PF3D7_0527600 (DNA polymerase delta subunit 3), Plasmodium falciparum [C0H4G4]

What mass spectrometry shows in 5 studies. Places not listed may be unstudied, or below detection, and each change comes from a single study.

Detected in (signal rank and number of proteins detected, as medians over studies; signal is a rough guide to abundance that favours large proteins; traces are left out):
• cultured cells: rank 1100 of 3800 (2 studies, 1000 to 1200)
• asexual blood stage (Plasmodium falciparum with Homo sapiens): rank 2300 of 5900 (1 study)
• stage V gametocytes: rank 1500 of 2300 (1 study)
• cultured cells (Plasmodium falciparum with Homo sapiens): rank 1700 of 2500 (1 study)
• gametocytes: rank 2800 of 4300 (1 study)